Title: Mus musculus Hspa8 (Heat shock cognate 71 kDa protein) (entries 1 to 230 of 691)

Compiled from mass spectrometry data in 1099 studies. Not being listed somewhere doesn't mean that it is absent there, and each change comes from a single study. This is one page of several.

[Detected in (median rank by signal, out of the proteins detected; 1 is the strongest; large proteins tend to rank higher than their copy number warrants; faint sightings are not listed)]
preCFU-E bone marrow progenitors — rank 1 of 4400 (1 study)
ML-1 cells — rank 2 of 7000 (1 study)
MutuDC cells — rank 2 of 6400 (1 study)
B16 cells — rank 2 of 5600 (1 study)
blood progenitor cells — rank 3 of 8300 (1 study)
embryo head — rank 3 of 7400 (1 study)
gastruloids — rank 3 of 5000 (1 study)
spermatogonia — rank 4 of 5900 (2 studies, 1 to 6)
E0771 cells — rank 4 of 6000 (1 study)
LM3 cells — rank 4 of 5800 (1 study)
spinal cord neural stem cells — rank 4 of 5400 (1 study)
Ba/F3 cells — rank 4 of 4900 (3 studies, 2 to 4)
spinal cord stem cell cultures — rank 4 of 4900 (1 study)
cone photoreceptors — rank 2 of 1100 (1 study)
liver sinusoidal endothelial cells — rank 5 of 6500 (1 study)
cortical cultures (Mus musculus with Human alphaherpesvirus 1) — rank 4 of 4100 (1 study)
mini-oocytes — rank 5 of 6000 (1 study)
head — rank 5 of 5800 (1 study)
pancreatic epithelial cells — rank 5 of 5400 (1 study)
preMegE bone marrow progenitors — rank 5 of 4200 (1 study)
muscle satellite cells — rank 4 of 2700 (1 study)
blastocyst — rank 5 of 4200 (5 studies, 3 to 10)
CLU177 cells — rank 5 of 4100 (1 study)
activated B cells — rank 7 of 7800 (2 studies, 6 to 8)
anterior presomitic mesoderm — rank 7 of 7500 (1 study)
somites — rank 7 of 7500 (1 study)
posterior presomitic mesoderm — rank 7 of 7400 (1 study)
fetal liver HSPCs — rank 5 of 3800 (1 study)
neocortex — rank 6 of 5100 (1 study)
pancreatic cancer organoids — rank 6 of 5100 (1 study)
Neuro-2a cells — rank 6 of 5200 (4 studies, 3 to 9)
CGR8 cells — rank 7 of 6000 (1 study)
kidney medullary cells — rank 6 of 4200 (1 study)
B16-F10 cells — rank 8 of 7400 (1 study)
lung tumor-derived cells — rank 4 of 1800 (1 study)
RAW264.7 cells (Mus musculus with Streptococcus suis) — rank 5 of 2800 (1 study)
NCU10K cells — rank 6 of 3600 (1 study)
Hoxb8 progenitor cells — rank 7 of 4800 (1 study)
lung adenocarcinoma cells — rank 8 of 5500 (1 study)
cytotoxic T cells — rank 9 of 6600 (5 studies, 7 to 22)
mIMCD-3 cells — rank 8 of 5100 (2 studies, 3 to 13)
embryonic stem cells — rank 8 of 5000 (25 studies, middle half 4 to 11)
cortico-hippocampal neurons — rank 7 of 3800 (1 study)
tenocytes — rank 9 of 6200 (1 study)
MPC3 cells — rank 6 of 2500 (1 study)
spermatocytes — rank 10 of 7000 (1 study)
LLC cells — rank 9 of 5500 (1 study)
full-grown oocytes — rank 7 of 3200 (2 studies, 6 to 8)
late 1-cell embryo — rank 9 of 5200 (2 studies, 7 to 11)
B cells — rank 10 of 6000 (3 studies, 6 to 27)
retinal progenitor cells — rank 9 of 4700 (1 study)
cortical projection neurons — rank 5 of 1400 (1 study)
activated CD4+ T cells — rank 9 of 4600 (2 studies, 6 to 12)
KPK cells — rank 8 of 3700 (1 study)
AML cells — rank 10 of 5600 (1 study)
cultured hippocampal neurons — rank 9 of 4400 (1 study)
neuroblastoma tumor — rank 12 of 8200 (2 studies, 11 to 14)
activated splenocytes — rank 10 of 5000 (1 study)
lymph node T cells — rank 12 of 7000 (1 study)
small cell lung cancer cells — rank 11 of 5700 (1 study)
forebrain — rank 10 of 4700 (2 studies)
prefrontal cortex — rank 11 of 5600 (4 studies, 5 to 3300)
Th17 cells — rank 10 of 4600 (2 studies, 9 to 11)
BMA3.1A7 cells — rank 11 of 5500 (1 study)
hematopoietic stem cells — rank 6 of 1500 (3 studies, 5 to 140)
LSK hematopoietic stem and progenitor cells — rank 6 of 1500 (1 study)
bone marrow monocytes — rank 10 of 4100 (1 study)
embryo — rank 12 of 5400 (2 studies, 3 to 20)
Hoxb8-FL cells — rank 8 of 2600 (1 study)
skin fibroblasts — rank 12 of 5400 (1 study)
NIH-3T3 cells — rank 10 of 4100 (10 studies, middle half 6 to 20)
IMG microglial cells — rank 14 of 7700 (2 studies, 10 to 19)
tail tendon — rank 8 of 2300 (1 study)
late 2-cell embryo — rank 12 of 5200 (2 studies, 9 to 15)
lung tumor — rank 12 of 5000 (2 studies, 7 to 17)
bone marrow pro/pre-B cells — rank 11 of 4200 (1 study)
C2C12 cells — rank 14 of 6100 (2 studies, 11 to 16)
cancer-associated fibroblasts — rank 13 of 5500 (1 study)
N9 microglia — rank 14 of 6300 (1 study)
MII oocytes — rank 11 of 3800 (4 studies, 8 to 14)
fibroblasts — rank 14 of 6400 (2 studies, 9 to 20)
iKras PDAC cells — rank 13 of 5100 (1 study)
MEF cells — rank 13 of 5100 (1 study)
olfactory bulb — rank 11 of 3600 (3 studies, 10 to 120)
morula — rank 9 of 2400 (4 studies, 7 to 17)
primary myoblasts — rank 13 of 5000 (2 studies, 7 to 19)
Th2 cells — rank 16 of 7200 (2 studies, 7 to 24)
hepatoma cells — rank 17 of 8600 (1 study)
neural progenitor cells — rank 9 of 2400 (3 studies, 5 to 9)
CD8+ T cells — rank 15 of 6500 (15 studies, middle half 8 to 23)
oocytes — rank 8 of 2000 (8 studies, middle half 4 to 14)
primary neurons — rank 14 of 5000 (2 studies, 12 to 15)
intestinal organoids — rank 13 of 4600 (3 studies, 9 to 14)
thalamus — rank 14 of 5200 (2 studies, 12 to 16)
midbrain — rank 14 of 5100 (1 study)
GT1-7 cells — rank 12 of 3700 (1 study)
bone marrow-derived dendritic cells (Mus musculus with Murine coronavirus) — rank 10 of 2600 (1 study)
cecal submucosal edema — rank 9 of 2100 (1 study)
ovary — rank 16 of 6900 (2 studies, 12 to 21)
frontal cortex — rank 13 of 4200 (3 studies, 12 to 49)
RAW264.7 cells — rank 12 of 3800 (6 studies, 9 to 30)
dorsal root ganglion — rank 18 of 7900 (3 studies, 16 to 19)
BV-2 cells — rank 16 of 6000 (5 studies, 12 to 22)
sublingual gland — rank 13 of 3900 (1 study)
immortalized bone marrow-derived macrophages — rank 14 of 4400 (5 studies, 4 to 39)
inhibitory forebrain neurons — rank 13 of 3800 (1 study)
1-cell embryo — rank 10 of 2000 (2 studies, 8 to 11)
NSC-34 cells — rank 17 of 6300 (1 study)
naive CD8+ T cells — rank 15 of 4700 (2 studies)
spinal cord macrophages — rank 20 of 8400 (1 study)
pre-B cells — rank 12 of 3000 (2 studies, 8 to 16)
metaphase II oocytes — rank 9 of 1600 (1 study)
spleen T cells — rank 13 of 3300 (1 study)
bEnd.3 cells — rank 16 of 5300 (2 studies, 12 to 21)
MIN6 cells — rank 17 of 5600 (2 studies, 16 to 18)
MH22a cells — rank 18 of 6300 (1 study)
hippocampal CA pyramidal cell layer — rank 14 of 3800 (1 study)
immortalized macrophages — rank 14 of 3400 (2 studies, 4 to 23)
blood basophils — rank 14 of 3700 (1 study)
CD4+ T cells — rank 18 of 6100 (9 studies, middle half 11 to 23)
colonic mucus — rank 9 of 1500 (1 study)
cortical cultures — rank 12 of 2700 (2 studies, 5 to 19)
T-cell blasts — rank 15 of 4100 (1 study)
peritoneal mast cells — rank 16 of 4700 (1 study)
brain endothelial cells — rank 13 of 3100 (7 studies, 5 to 37)
liver endothelial cells — rank 15 of 4100 (1 study)
Pfa1 cells — rank 15 of 4100 (1 study)
embryonic cerebral cortex — rank 18 of 6200 (2 studies, 11 to 26)
hippocampal slice culture — rank 10 of 1800 (1 study)
osteoclasts — rank 14 of 3400 (1 study)
CT26 cells — rank 11 of 2100 (1 study)
Y1 cells — rank 14 of 3400 (1 study)
spleen B cells — rank 18 of 5900 (2 studies, 15 to 22)
induced regulatory T cells — rank 15 of 3800 (1 study)
embryonic fibroblasts — rank 17 of 4800 (26 studies, middle half 12 to 24)
cecum — rank 16 of 4200 (1 study)
peritoneal exudate cells — rank 17 of 4700 (1 study)
cerebral cortex — rank 16 of 4400 (16 studies, middle half 12 to 20)
colon crypt stem cells — rank 10 of 1600 (1 study)
natural killer cells — rank 17 of 4600 (2 studies, 14 to 20)
muscle stem cells — rank 20 of 5900 (2 studies, 13 to 26)
submandibular gland — rank 16 of 3900 (1 study)
cortical neurons — rank 18 of 4900 (9 studies, middle half 11 to 21)
suprachiasmatic nucleus — rank 10 of 1500 (1 study)
EpH4 cells — rank 11 of 1800 (1 study)
neural stem cells — rank 16 of 3600 (4 studies, 6 to 27)
granulosa cells — rank 15 of 3200 (1 study)
brain — rank 18 of 4400 (48 studies, middle half 11 to 26)
AML12 cells — rank 17 of 4100 (3 studies, 11 to 26)
alveolar macrophages — rank 17 of 4000 (1 study)
thymus — rank 24 of 7800 (3 studies, 3 to 24)
pluripotent stem cells — rank 23 of 7000 (1 study)
forearm bone — rank 22 of 6400 (1 study)
striatum — rank 19 of 4700 (11 studies, middle half 14 to 25)
T cells — rank 20 of 5100 (4 studies, 11 to 25)
pericytes — rank 20 of 5000 (1 study)
pancreatic islets — rank 21 of 5500 (7 studies, 13 to 65)
hippocampus — rank 18 of 4100 (47 studies, middle half 12 to 27)
spleen — rank 22 of 6100 (13 studies, middle half 14 to 37)
hippocampal neurons — rank 24 of 7300 (2 studies, 22 to 27)
cortical neurons (Mus musculus with West Nile virus) — rank 20 of 4800 (1 study)
bone marrow-derived dendritic cells — rank 16 of 2900 (2 studies, 15 to 16)
4-cell embryo — rank 12 of 1700 (4 studies, 8 to 17)
2-cell embryo — rank 12 of 1800 (2 studies, 11 to 14)
mixed forebrain culture — rank 17 of 3300 (1 study)
seminal vesicle — rank 7 of 560 (1 study)
Pfa1 embryonic fibroblasts — rank 13 of 1900 (1 study)
cortical astrocytes — rank 18 of 3900 (2 studies, 8 to 29)
cortex — rank 15 of 2500 (5 studies, 11 to 34)
8-cell embryo — rank 13 of 1900 (4 studies, 8 to 18)
ventral tegmental area — rank 17 of 3200 (1 study)
KP-1 cells — rank 18 of 3600 (1 study)
lineage-negative bone marrow cells — rank 19 of 4000 (1 study)
dorsal root ganglion macrophages — rank 13 of 1900 (1 study)
colon (Mus musculus with Citrobacter rodentium) — rank 21 of 4700 (1 study)
pelvis — rank 24 of 6100 (1 study)
mast cells — rank 25 of 6600 (1 study)
colon enterocytes — rank 12 of 1500 (1 study)
medial forebrain bundle — rank 12 of 1500 (1 study)
reticulocytes — rank 14 of 2000 (1 study)
embryonic heart ventricle — rank 7 of 500 (1 study)
corpus callosum — rank 22 of 5100 (2 studies, 21 to 24)
epididymal white adipose tissue — rank 22 of 4800 (5 studies, 17 to 50)
germinal vesicle oocytes — rank 20 of 3800 (2 studies, 9 to 30)
colon absorptive progenitor cells — rank 13 of 1600 (1 study)
neural retina — rank 26 of 6200 (2 studies, 22 to 29)
nucleus accumbens — rank 14 of 1700 (4 studies, 12 to 24)
peripheral nerve — rank 18 of 2900 (1 study)
round spermatids — rank 26 of 6100 (2 studies, 17 to 35)
mammary tumor cells — rank 18 of 2800 (2 studies, 8 to 27)
dentate gyrus granule cell layer — rank 21 of 3700 (1 study)
hematopoietic progenitor cells — rank 28 of 6600 (1 study)
C2C12 myotubes — rank 21 of 3700 (4 studies, 6 to 130)
glomerular endothelial cells — rank 22 of 4000 (1 study)
preosteoclasts — rank 26 of 5600 (1 study)
cortical thymic epithelial cells — rank 19 of 2900 (1 study)
hypothalamus — rank 22 of 3900 (9 studies, middle half 17 to 30)
motor cortex — rank 16 of 2100 (1 study)
cardiac outflow tract — rank 28 of 6200 (1 study)
lung fibroblasts — rank 30 of 7100 (1 study)
calvarial osteoblasts — rank 25 of 4800 (1 study)
abscess interface (Mus musculus with Staphylococcus aureus) — rank 17 of 2200 (1 study)
gastric epithelial cells — rank 24 of 4400 (1 study)
splenic CD4+ T cells — rank 15 of 1700 (1 study)
RIL-175 cells — rank 16 of 1900 (1 study)
Purkinje cells — rank 19 of 2600 (1 study)
monocytic MDSCs — rank 16 of 1900 (1 study)
leukemia stem cells — rank 29 of 6100 (2 studies, 12 to 46)
distal colon — rank 29 of 6000 (1 study)
spinal cord — rank 22 of 3300 (6 studies, 10 to 27)
cerebellum — rank 22 of 3400 (13 studies, middle half 18 to 28)
pulmonary artery smooth muscle cells — rank 18 of 2200 (1 study)
bone marrow-derived macrophages — rank 23 of 3600 (13 studies, middle half 16 to 25)
intestinal epithelial cells — rank 33 of 7300 (1 study)
colon epithelium (Mus musculus with Citrobacter rodentium) — rank 31 of 6300 (1 study)
ventral mesencephalon — rank 15 of 1500 (1 study)
hepatocellular carcinoma tumor — rank 13 of 1100 (1 study)
cultured microglia — rank 33 of 7000 (1 study)
jejunum — rank 26 of 4500 (4 studies, 18 to 49)
Hoxb8-derived macrophages — rank 28 of 5100 (2 studies, 19 to 38)
Paneth cells — rank 27 of 4600 (1 study)
3T3-L1 adipocytes — rank 22 of 3000 (1 study)
dentate gyrus — rank 25 of 3800 (2 studies, 9 to 41)
colon epithelial cells — rank 28 of 4700 (5 studies, 14 to 38)
proximal colon — rank 32 of 5900 (1 study)
back skin — rank 25 of 3600 (1 study)
PMJ2-R cells — rank 8 of 370 (1 study)
glomerulus — rank 27 of 4200 (5 studies, 22 to 160)
bone marrow — rank 28 of 4400 (4 studies, 15 to 55)
microglia — rank 32 of 5600 (10 studies, middle half 22 to 43)